**Drosophila melanogaster tRNA (cytosine(34)-C(5))-methyltransferase (Nsun2) [Q9W4M9]**

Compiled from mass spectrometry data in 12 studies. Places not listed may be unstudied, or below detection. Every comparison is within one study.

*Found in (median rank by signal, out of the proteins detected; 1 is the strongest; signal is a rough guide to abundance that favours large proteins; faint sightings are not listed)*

- S2R+ cells  rank 84 of 4200 (1 study)
- preblastoderm embryo extract  rank 430 of 2500 (1 study)
- whole body  rank 1200 of 4900 (2 studies, 990 to 1400)
- prepupa  rank 1400 of 6900 (1 study)
- larva  rank 1700 of 5100 (2 studies, 750 to 2700)
- testis  rank 1900 of 5700 (1 study)
- S2 cells (Drosophila melanogaster with Cricket paralysis virus)  rank 930 of 1400 (1 study)
- head  rank 2300 of 5800 (2 studies, 2300 to 2400)
- midgut  rank 1700 of 2400 (1 study)

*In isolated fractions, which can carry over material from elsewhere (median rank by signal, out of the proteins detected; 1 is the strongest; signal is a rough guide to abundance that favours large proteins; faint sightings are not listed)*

- L2-4 cells, cytoplasm  rank 570 of 3300 (1 study)
- L2-4 cells, membranes  rank 950 of 3900 (1 study)
- L2-4 cells, final pellet  rank 980 of 3300 (1 study)

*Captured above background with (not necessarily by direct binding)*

- Golgi Mgat2-TurboID vs cytosolic V5-TurboID labeling [NeutrAvidin pull-downs of biotinylated proteins from fat body of Drosophila melanogaster larvae 6 h after wing imaginal disc ablation]: 2.5-fold (n=3)
- Myc-GFP-Hakai short pull-down vs Myc-GFP alone [GFP-trap pull-downs from Drosophila S2R+ cells]: 2.3-fold (n=2)